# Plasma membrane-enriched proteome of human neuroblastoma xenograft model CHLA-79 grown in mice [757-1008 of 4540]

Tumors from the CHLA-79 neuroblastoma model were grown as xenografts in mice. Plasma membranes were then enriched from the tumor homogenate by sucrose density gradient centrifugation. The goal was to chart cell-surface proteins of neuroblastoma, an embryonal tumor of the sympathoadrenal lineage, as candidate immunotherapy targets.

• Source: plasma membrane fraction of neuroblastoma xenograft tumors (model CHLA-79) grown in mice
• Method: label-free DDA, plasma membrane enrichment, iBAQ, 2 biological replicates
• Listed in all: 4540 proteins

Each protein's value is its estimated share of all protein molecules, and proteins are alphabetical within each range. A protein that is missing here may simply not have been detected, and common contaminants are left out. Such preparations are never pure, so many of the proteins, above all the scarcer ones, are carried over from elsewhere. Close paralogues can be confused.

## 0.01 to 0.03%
• ACLY ATP-citrate synthase [P53396]: known location: cytoplasm and cytosol
• ACOX1 Peroxisomal acyl-coenzyme A oxidase 1 [Q15067]: known location: peroxisome
• ACP2 Lysosomal acid phosphatase [P11117]: known location: lysosome
• ACSL3 Fatty acid CoA ligase Acsl3 [O95573]: known location: mitochondrion and peroxisome
• ACTN4 Alpha-actinin-4 [O43707]: known location: nucleus and cytoplasm
• ADCY3 Adenylate cyclase type 3 [O60266]: known location: cell membrane and cytoplasm
• AIFM1 Apoptosis-inducing factor 1, mitochondrial [O95831]: known location: mitochondrion and cytoplasm
• AKR1B1 Aldo-keto reductase family 1 member B1 [P15121]: known location: cytoplasm
• ALB Albumin [P02768]: known location: secreted
• ALDH3A2 Aldehyde dehydrogenase family 3 member A2 [P51648]: known location: microsome membrane and endoplasmic reticulum
• ALG5 Dolichyl-phosphate beta-glucosyltransferase [Q9Y673]: known location: endoplasmic reticulum
• ANXA11 Annexin A11 [P50995]: known location: cytoplasm and melanosome
• APP Amyloid-beta precursor protein [P05067]: known location: cell membrane and membrane
• ARHGAP1 Rho GTPase-activating protein 1 [Q07960]: known location: cytoplasm
• ARL1 ADP-ribosylation factor-like protein 1 [P40616]: known location: Golgi and membrane
• ARL3 ADP-ribosylation factor-like protein 3 [P36405]: known location: Golgi and cytoplasm
• ARL8A ADP-ribosylation factor-like protein 8A [Q96BM9]: known location: late endosome membrane and lysosome
• ATL2 Atlastin-2 [Q8NHH9]: known location: endoplasmic reticulum
• ATP6AP2 Renin receptor [O75787]: known location: endoplasmic reticulum and lysosome
• ATP6V0A2 V-type proton ATPase 116 kDa subunit a 2 [Q9Y487]: known location: cell membrane and endosome membrane
• AUP1 Lipid droplet-regulating VLDL assembly factor AUP1 [Q9Y679]: known location: endoplasmic reticulum and lipid droplet
• B3GAT3 Galactosylgalactosylxylosylprotein 3-beta-glucuronosyltransferase 3 [O94766]: known location: Golgi
• BAG6 Large proline-rich protein BAG6 [P46379]: known location: cytoplasm and cytosol
• BAX Apoptosis regulator BAX [Q07812]: known location: mitochondrion and cytoplasm
• BCL2L13 Bcl-2-like protein 13 [Q9BXK5]: known location: mitochondrion and nucleus
• BET1L BET1-like protein [Q9NYM9]: known location: Golgi
• CARTPT Cocaine- and amphetamine-regulated transcript protein [Q16568]: known location: secreted
• CBR1 Carbonyl reductase [NADPH] 1 [P16152]: known location: cytoplasm
• CCNY Cyclin-Y [Q8ND76]: known location: cell membrane and nucleus
• CDK1 Cyclin-dependent kinase 1 [P06493]: known location: nucleus and cytoplasm
• CDK5 Cyclin-dependent kinase 5 [Q00535]: known location: cytoplasm and nucleus
• CFL2 Cofilin-2 [Q9Y281]: known location: nucleus and cytoplasm
• CHMP1A Charged multivesicular body protein 1a [Q9HD42]: known location: cytoplasm and endosome membrane
• CNTN1 Contactin-1 [Q12860]: known location: cell membrane
• COPB1 Coatomer subunit beta [P53618]: known location: cytoplasm and Golgi
• COPS4 COP9 signalosome complex subunit 4 [Q9BT78]: known location: cytoplasm and nucleus
• COPZ1 Coatomer subunit zeta-1 [P61923]: known location: cytoplasm and Golgi
• COX17 Cytochrome c oxidase copper chaperone [Q14061]: known location: mitochondrion and cytoplasm
• CPD Carboxypeptidase D [O75976]: known location: cell membrane
• CPNE1 Copine-1 [Q99829]: known location: nucleus and cytoplasm
• CPNE3 Copine-3 [O75131]: known location: nucleus and cytoplasm
• CRMP1 Dihydropyrimidinase-related protein 1 [Q14194]: known location: cytoplasm and cytoskeleton
• CSNK2A1/CSNK2A3 Casein kinase II subunit alpha [P68400]: known location: nucleus
• CSRP1 Cysteine and glycine-rich protein 1 [P21291]: known location: nucleus
• CST3 Cystatin-C [P01034]: known location: secreted
• CTAG1A/CTAG2 Cancer/testis antigen 1 [P78358]: known location: cytoplasm
• CUTA Protein CutA [O60888]
• CYP51A1 Lanosterol 14-alpha demethylase [Q16850]: known location: endoplasmic reticulum and microsome membrane
• DDC Aromatic-L-amino-acid decarboxylase [P20711]
• DDRGK1 DDRGK domain-containing protein 1 [Q96HY6]: known location: endoplasmic reticulum
• DDX19A ATP-dependent RNA helicase DDX19A [Q9NUU7]: known location: cytoplasm and nucleus
• DDX5 Probable ATP-dependent RNA helicase DDX5 [P17844]: known location: nucleus and nucleolus
• DDX6 Probable ATP-dependent RNA helicase DDX6 [P26196]: known location: cytoplasm and p-body
• DERL2 Derlin-2 [Q9GZP9]: known location: endoplasmic reticulum
• DHCR7 7-dehydrocholesterol reductase [Q9UBM7]: known location: endoplasmic reticulum
• DNAJC13 DnaJ homolog subfamily C member 13 [O75165]: known location: early endosome and early endosome membrane
• DPYSL4 Dihydropyrimidinase-related protein 4 [O14531]: known location: cytoplasm
• DYNLT1 Dynein light chain Tctex-type 1 [P63172]: known location: Golgi and cytoplasm
• ECEL1 Endothelin-converting enzyme-like 1 [O95672]: known location: membrane
• EEF1D Elongation factor 1-delta [P29692]: known location: nucleus
• EFNB1 Ephrin-B1 [P98172]: known location: cell membrane and membrane raft
• EIF2S1 Eukaryotic translation initiation factor 2 subunit 1 [P05198]: known location: cytoplasm and stress granule
• EIF3I Eukaryotic translation initiation factor 3 subunit I [Q13347]: known location: cytoplasm
• EIF3K Eukaryotic translation initiation factor 3 subunit K [Q9UBQ5]: known location: nucleus and cytoplasm
• EIF3M Eukaryotic translation initiation factor 3 subunit M [Q7L2H7]: known location: cytoplasm
• ELOB Elongin-B [Q15370]: known location: nucleus
• EMC1 ER membrane protein complex subunit 1 [Q8N766]: known location: endoplasmic reticulum
• EMC7 Endoplasmic reticulum membrane protein complex subunit 7 [Q9NPA0]: known location: endoplasmic reticulum
• EPB41L3 Band 4.1-like protein 3 [Q9Y2J2]: known location: cytoplasm and cytoskeleton
• EPHB2 Ephrin type-B receptor 2 [P29323]: known location: cell membrane and cell projection
• ESD S-formylglutathione hydrolase [P10768]: known location: cytoplasm and cytoplasmic vesicle
• FADS2 Acyl-CoA 6-desaturase [O95864]: known location: endoplasmic reticulum
• FAM20B Glycosaminoglycan xylosylkinase [O75063]: known location: Golgi
• FARSA Phenylalanine--tRNA ligase alpha subunit [Q9Y285]: known location: cytoplasm
• FH Fumarate hydratase, mitochondrial [P07954]: known location: mitochondrion and cytoplasm
• FKBP1A Peptidyl-prolyl cis-trans isomerase FKBP1A [P62942]: known location: cytoplasm and cytosol
• FKBP4 Peptidyl-prolyl cis-trans isomerase FKBP4 [Q02790]: known location: cytoplasm and cytosol
• FMNL1 Formin-like protein 1 [O95466]: known location: cytoplasm and cell membrane
• G6PC3 Glucose-6-phosphatase 3 [Q9BUM1]: known location: endoplasmic reticulum
• GAA Lysosomal alpha-glucosidase [P10253]: known location: lysosome
• GAR1 H/ACA ribonucleoprotein complex subunit 1 [Q9NY12]: known location: nucleus and nucleolus
• GART Trifunctional purine biosynthetic protein adenosine-3 [P22102]
• GDAP1L1 Ganglioside-induced differentiation-associated protein 1-like 1 [Q96MZ0]
• GET3 ATPase GET3 [O43681]: known location: cytoplasm and endoplasmic reticulum
• H2AX/H2AC1 Histone H2AX [P16104]: known location: nucleus and chromosome
• HDGF Hepatoma-derived growth factor [P51858]: known location: nucleus and cytoplasm
• HIGD2A HIG1 domain family member 2A, mitochondrial [Q9BW72]: known location: mitochondrion
• HSPA9 Stress-70 protein, mitochondrial [P38646]: known location: mitochondrion and nucleus
• IGF2BP1 Insulin-like growth factor 2 mRNA-binding protein 1 [Q9NZI8]: known location: nucleus and cytoplasm
• IGFBP7 Insulin-like growth factor-binding protein 7 [Q16270]: known location: secreted
• IGLON5 IgLON family member 5 [A6NGN9]: known location: secreted
• IMPDH2 Inosine-5'-monophosphate dehydrogenase 2 [P12268]: known location: cytoplasm and nucleus
• IPO7 Importin-7 [O95373]: known location: cytoplasm and nucleus
• IPO9 Importin-9 [Q96P70]: known location: cytoplasm and nucleus
• ITFG1 T-cell immunomodulatory protein [Q8TB96]: known location: secreted and membrane
• JUP Junction plakoglobin [P14923]: known location: cell junction and adherens junction
• KDELR2 ER lumen protein-retaining receptor 2 [P33947]: known location: endoplasmic reticulum and Golgi
• KIDINS220 Kinase D-interacting substrate of 220 kDa [Q9ULH0]: known location: membrane and late endosome
• KIF5B Kinesin-1 heavy chain [P33176]: known location: cytoplasm and cytoskeleton
• KPNA3 Importin subunit alpha-4 [O00505]: known location: cytoplasm and nucleus
• KTN1 Kinectin [Q86UP2]: known location: endoplasmic reticulum
• LANCL1 Glutathione S-transferase LANCL1 [O43813]: known location: cytoplasm and cell membrane
• LCLAT1 Lysocardiolipin acyltransferase 1 [Q6UWP7]: known location: endoplasmic reticulum
• LETM1 Mitochondrial proton/calcium exchanger protein [O95202]: known location: mitochondrion
• LNPK Endoplasmic reticulum junction formation protein lunapark [Q9C0E8]: known location: endoplasmic reticulum
• LPGAT1 Acyl-CoA:lysophosphatidylglycerol acyltransferase 1 [Q92604]: known location: endoplasmic reticulum
• LRP1 Prolow-density lipoprotein receptor-related protein 1 [Q07954]: known location: cell membrane and membrane
• LSM5 U6 snRNA-associated Sm-like protein LSm5 [Q9Y4Y9]: known location: nucleus
• MAP1B Microtubule-associated protein 1B [P46821]: known location: cytoplasm and cytoskeleton
• MAP2K2 Dual specificity mitogen-activated protein kinase kinase 2 [P36507]: known location: cytoplasm and membrane
• MAPK1 Mitogen-activated protein kinase 1 [P28482]: known location: cytoplasm and cytoskeleton
• MAPRE1 Microtubule-associated protein RP/EB family member 1 [Q15691]: known location: cytoplasm and cytoskeleton
• MARS1 Methionine--tRNA ligase, cytoplasmic [P56192]: known location: cytoplasm and cytosol
• MESD LRP chaperone MESD [Q14696]: known location: endoplasmic reticulum
• MFSD5 Molybdate-anion transporter [Q6N075]: known location: cell membrane
• MMGT1 ER membrane protein complex subunit 5 [Q8N4V1]: known location: endoplasmic reticulum and Golgi
• MSN Moesin [P26038]: known location: cell membrane and cytoplasm
• MT-ND5 NADH-ubiquinone oxidoreductase chain 5 [P03915]: known location: mitochondrion
• MTAP S-methyl-5'-thioadenosine phosphorylase [Q13126]: known location: cytoplasm and nucleus
• MYL6B Myosin light chain 6B [P14649]
• NCLN BOS complex subunit NCLN [Q969V3]: known location: endoplasmic reticulum
• NCS1 Neuronal calcium sensor 1 [P62166]: known location: Golgi and postsynaptic density
• NDUFA10 NADH dehydrogenase [ubiquinone] 1 alpha subcomplex subunit 10, mitochondrial [O95299]: known location: mitochondrion
• NDUFA11 NADH dehydrogenase [ubiquinone] 1 alpha subcomplex subunit 11 [Q86Y39]: known location: mitochondrion
• NDUFA13 NADH dehydrogenase [ubiquinone] 1 alpha subcomplex subunit 13 [Q9P0J0]: known location: mitochondrion and nucleus
• NDUFA3 NADH dehydrogenase [ubiquinone] 1 alpha subcomplex subunit 3 [O95167]: known location: mitochondrion
• NDUFA9 NADH dehydrogenase [ubiquinone] 1 alpha subcomplex subunit 9, mitochondrial [Q16795]: known location: mitochondrion
• NDUFB10 NADH dehydrogenase [ubiquinone] 1 beta subcomplex subunit 10 [O96000]: known location: mitochondrion
• NDUFB11 NADH dehydrogenase [ubiquinone] 1 beta subcomplex subunit 11, mitochondrial [Q9NX14]: known location: mitochondrion
• NDUFB3 NADH dehydrogenase [ubiquinone] 1 beta subcomplex subunit 3 [O43676]: known location: mitochondrion
• NDUFB9 NADH dehydrogenase [ubiquinone] 1 beta subcomplex subunit 9 [Q9Y6M9]: known location: mitochondrion
• NDUFS8 NADH dehydrogenase [ubiquinone] iron-sulfur protein 8, mitochondrial [O00217]: known location: mitochondrion
• NIPSNAP1 Protein NipSnap homolog 1 [Q9BPW8]: known location: mitochondrion
• NNT NAD(P) transhydrogenase, mitochondrial [Q13423]: known location: mitochondrion
• NOMO2/NOMO3 BOS complex subunit NOMO2 [Q5JPE7]: known location: endoplasmic reticulum
• NONO Non-POU domain-containing octamer-binding protein [Q15233]: known location: nucleus and nucleolus
• NPEPPS Puromycin-sensitive aminopeptidase [P55786]: known location: cytoplasm and cytosol
• NSDHL Sterol-4-alpha-carboxylate 3-dehydrogenase, decarboxylating [Q15738]: known location: endoplasmic reticulum and lipid droplet
• NUDT5 ADP-sugar pyrophosphatase [Q9UKK9]: known location: nucleus
• NUP93 Nuclear pore complex protein Nup93 [Q8N1F7]: known location: nucleus and nuclear pore complex
• ODR4 Protein odr-4 homolog [Q5SWX8]: known location: membrane
• OPA1 Dynamin-like GTPase OPA1, mitochondrial [O60313]: known location: mitochondrion
• ORMDL1 ORM1-like protein 1 [Q9P0S3]: known location: endoplasmic reticulum
• OSBPL8 Oxysterol-binding protein-related protein 8 [Q9BZF1]: known location: endoplasmic reticulum and nucleus
• OXSR1 Serine/threonine-protein kinase OSR1 [O95747]: known location: cytoplasm
• PAFAH1B3 Platelet-activating factor acetylhydrolase IB subunit alpha1 [Q15102]: known location: cytoplasm
• PAM16 Mitochondrial import inner membrane translocase subunit TIM16 [Q9Y3D7]: known location: mitochondrion
• PARK7 Parkinson disease protein 7 [Q99497]: known location: cell membrane and cytoplasm
• PARP1 Poly [ADP-ribose] polymerase 1 [P09874]: known location: chromosome and nucleus
• PCMT1 Protein-L-isoaspartate(D-aspartate) O-methyltransferase [P22061]: known location: cytoplasm and cytosol
• PFDN2 Prefoldin subunit 2 [Q9UHV9]: known location: nucleus and cytoplasm
• PGAM5 Serine/threonine-protein phosphatase PGAM5, mitochondrial [Q96HS1]: known location: mitochondrion
• PLOD3 Multifunctional procollagen lysine hydroxylase and glycosyltransferase LH3 [O60568]: known location: rough endoplasmic reticulum and endoplasmic reticulum
• PRDX3 Thioredoxin-dependent peroxide reductase, mitochondrial [P30048]: known location: mitochondrion and cytoplasm
• PRDX4 Peroxiredoxin-4 [Q13162]: known location: cytoplasm and endoplasmic reticulum
• PRDX5 Peroxiredoxin-5, mitochondrial [P30044]: known location: mitochondrion and cytoplasm
• PSEN1 Presenilin-1 [P49768]: known location: endoplasmic reticulum and Golgi
• PSMA2 Proteasome subunit alpha type-2 [P25787]: known location: cytoplasm and nucleus
• PSMA3 Proteasome subunit alpha type-3 [P25788]: known location: cytoplasm and nucleus
• PSMC1 26S proteasome regulatory subunit 4 [P62191]: known location: cytoplasm and nucleus
• PSMC2 26S proteasome regulatory subunit 7 [P35998]: known location: cytoplasm
• PSMC5 26S proteasome regulatory subunit 8 [P62195]: known location: cytoplasm and nucleus
• PSMC6 26S proteasome regulatory subunit 10B [P62333]: known location: cytoplasm and nucleus
• PSMD1 26S proteasome non-ATPase regulatory subunit 1 [Q99460]
• PSMD11 26S proteasome non-ATPase regulatory subunit 11 [O00231]: known location: nucleus and cytoplasm
• PSMD13 26S proteasome non-ATPase regulatory subunit 13 [Q9UNM6]
• PSME2 Proteasome activator complex subunit 2 [Q9UL46]
• PTGES2 Prostaglandin E synthase 2 [Q9H7Z7]: known location: Golgi and cytoplasm
• PTK7 Inactive tyrosine-protein kinase 7 [Q13308]: known location: membrane and cell junction
• QARS1 Glutamine--tRNA ligase [P47897]: known location: cytoplasm and cytosol
• QDPR Dihydropteridine reductase [P09417]
• RAB12 Ras-related protein Rab-12 [Q6IQ22]: known location: recycling endosome membrane and lysosome
• RAB39B Ras-related protein Rab-39B [Q96DA2]: known location: cell membrane and cytoplasmic vesicle membrane
• RAB3D Ras-related protein Rab-3D [O95716]: known location: cell membrane
• RAB5A Ras-related protein Rab-5A [P20339]: known location: cell membrane and early endosome membrane
• RAB6D Ras-related protein Rab-6D [Q53S08]
• RAD23B UV excision repair protein RAD23 homolog B [P54727]: known location: nucleus and cytoplasm
• RALB Ras-related protein Ral-B [P11234]: known location: cell membrane and midbody
• RAP2C Ras-related protein Rap-2c [Q9Y3L5]: known location: cytoplasm and recycling endosome membrane
• RBBP4 Histone-binding protein RBBP4 [Q09028]: known location: nucleus and chromosome
• REEP2 Receptor expression-enhancing protein 2 [Q9BRK0]: known location: membrane
• RETREG2 Reticulophagy regulator 2 [Q8NC44]: known location: endoplasmic reticulum
• RHBDD2 Rhomboid domain-containing protein 2 [Q6NTF9]: known location: Golgi
• RHEB GTP-binding protein Rheb [Q15382]: known location: endomembrane system and lysosome
• RPS11 Small ribosomal subunit protein uS17 [P62280]: known location: cytoplasm and nucleus
• RPS17 Small ribosomal subunit protein eS17 [P08708]: known location: cytoplasm and nucleus
• RPS2 Small ribosomal subunit protein uS5 [P15880]: known location: cytoplasm and nucleus
• RTL1 Retrotransposon-like protein 1 [A6NKG5]: known location: membrane
• RTRAF RNA transcription, translation and transport factor protein [Q9Y224]: known location: nucleus and cytoplasm
• RUFY3 Protein RUFY3 [Q7L099]: known location: cytoplasm and endomembrane system
• SARS1 Serine--tRNA ligase, cytoplasmic [P49591]: known location: cytoplasm and nucleus
• SCG5 Neuroendocrine protein 7B2 [P05408]: known location: secreted
• SCRN1 Secernin-1 [Q12765]: known location: cytoplasm
• SEC11A Signal peptidase complex catalytic subunit SEC11A [P67812]: known location: endoplasmic reticulum
• SEC24C Protein transport protein Sec24C [P53992]: known location: cytoplasmic vesicle and copii-coated vesicle membrane
• SEMA4C Semaphorin-4C [Q9C0C4]: known location: postsynaptic density membrane and cytoplasmic vesicle
• SEPTIN9 Septin-9 [Q9UHD8]: known location: cytoplasm and cytoskeleton
• SFPQ Splicing factor, proline- and glutamine-rich [P23246]: known location: nucleus and cytoplasm
• SFXN3 Sideroflexin-3 [Q9BWM7]: known location: mitochondrion
• SLC25A1 Tricarboxylate transport protein, mitochondrial [P53007]: known location: mitochondrion
• SLC25A11 Mitochondrial 2-oxoglutarate/malate carrier protein [Q02978]: known location: mitochondrion
• SLC25A22 Mitochondrial glutamate carrier 1 [Q9H936]: known location: mitochondrion
• SLC39A10 Zinc transporter ZIP10 [Q9ULF5]: known location: cell membrane and apical cell membrane
• SLC7A6 Y+L amino acid transporter 2 [Q92536]: known location: cell membrane
• SLC9A6 Sodium/hydrogen exchanger 6 [Q92581]: known location: endosome membrane and recycling endosome membrane
• SND1 Staphylococcal nuclease domain-containing protein 1 [Q7KZF4]: known location: cytoplasm and nucleus
• SNX3 Sorting nexin-3 [O60493]: known location: early endosome and cytoplasmic vesicle
• SORT1 Sortilin [Q99523]: known location: Golgi and endosome membrane
• SPTLC1 Serine palmitoyltransferase 1 [O15269]: known location: endoplasmic reticulum
• STMN1 Stathmin [P16949]: known location: cytoplasm and cytoskeleton
• STRA6 Receptor for retinol uptake STRA6 [Q9BX79]: known location: cell membrane
• STX1B Syntaxin-1B [P61266]: known location: membrane and nucleus
• STX6 Syntaxin-6 [O43752]: known location: Golgi and recycling endosome membrane
• STX7 Syntaxin-7 [O15400]: known location: early endosome membrane
• STXBP3 Syntaxin-binding protein 3 [O00186]: known location: cytoplasm and cytosol
• SV2A Synaptic vesicle glycoprotein 2A [Q7L0J3]: known location: presynapse and cytoplasmic vesicle
• SVIP Small VCP/p97-interacting protein [Q8NHG7]: known location: membrane and smooth endoplasmic reticulum membrane
• SYNCRIP Heterogeneous nuclear ribonucleoprotein Q [O60506]: known location: cytoplasm and microsome
• SYNGR2 Synaptogyrin-2 [O43760]: known location: cytoplasmic vesicle membrane and cytoplasmic vesicle
• SYT1 Synaptotagmin-1 [P21579]: known location: cytoplasmic vesicle and secretory vesicle membrane
• SYT11 Synaptotagmin-11 [Q9BT88]: known location: cytoplasmic vesicle membrane and perikaryon
• TAGLN3 Transgelin-3 [Q9UI15]
• TARS1 Threonine--tRNA ligase 1, cytoplasmic [P26639]: known location: cytoplasm
• TIMM13 Mitochondrial import inner membrane translocase subunit Tim13 [Q9Y5L4]: known location: mitochondrion
• TIMM23/TIMM23B Mitochondrial import inner membrane translocase subunit Tim23 [O14925]: known location: mitochondrion
• TIMM8A Mitochondrial import inner membrane translocase subunit Tim8 A [O60220]: known location: mitochondrion
• TLN1 Talin-1 [Q9Y490]: known location: cell projection and ruffle membrane
• TMEM178B Transmembrane protein 178B [H3BS89]: known location: membrane
• TMEM208 Transmembrane protein 208 [Q9BTX3]: known location: endoplasmic reticulum
• TMEM222 Transmembrane protein 222 [Q9H0R3]: known location: membrane and cell projection
• TMUB1 Transmembrane and ubiquitin-like domain-containing protein 1 [Q9BVT8]: known location: membrane and postsynaptic cell membrane
• TMUB2 Transmembrane and ubiquitin-like domain-containing protein 2 [Q71RG4]: known location: membrane
• TPPP3 Tubulin polymerization-promoting protein family member 3 [Q9BW30]: known location: cytoplasm and cytoskeleton
• TSPAN15 Tetraspanin-15 [O95858]: known location: cell membrane and late endosome membrane
• TUBG1/TUBG2 Tubulin gamma-1 chain [P23258]: known location: cytoplasm and cytoskeleton
• UBA5 Ubiquitin-like modifier-activating enzyme 5 [Q9GZZ9]: known location: cytoplasm and nucleus
• UBE2G2 Ubiquitin-conjugating enzyme E2 G2 [P60604]: known location: endoplasmic reticulum and lipid droplet
• UBE2I SUMO-conjugating enzyme UBC9 [P63279]: known location: nucleus and cytoplasm
• UBE2M NEDD8-conjugating enzyme Ubc12 [P61081]
• UBL4A Ubiquitin-like protein 4A [P11441]: known location: cytoplasm and cytosol
• UBQLN2 Ubiquilin-2 [Q9UHD9]: known location: cytoplasm and nucleus
• UBXN4 UBX domain-containing protein 4 [Q92575]: known location: endoplasmic reticulum and nucleus
• USP5 Ubiquitin carboxyl-terminal hydrolase 5 [P45974]: known location: cytoplasm and stress granule
• VANGL2 Vang-like protein 2 [Q9ULK5]: known location: cell membrane
• VBP1 Prefoldin subunit 3 [P61758]: known location: cytoplasm and nucleus
• VIM Vimentin [P08670]: known location: cytoplasm and cytoskeleton
• VPS35 Vacuolar protein sorting-associated protein 35 [Q96QK1]: known location: cytoplasm and membrane
• WDFY1 WD repeat and FYVE domain-containing protein 1 [Q8IWB7]: known location: early endosome
• XPNPEP1 Xaa-Pro aminopeptidase 1 [Q9NQW7]: known location: cytoplasm and cytosol
• XPO1 Exportin-1 [O14980]: known location: cytoplasm and nucleus
• YBX1 Y-box-binding protein 1 [P67809]: known location: cytoplasm and nucleus
• YIPF3 Protein YIPF3 [Q9GZM5]: known location: cell membrane and cytoplasm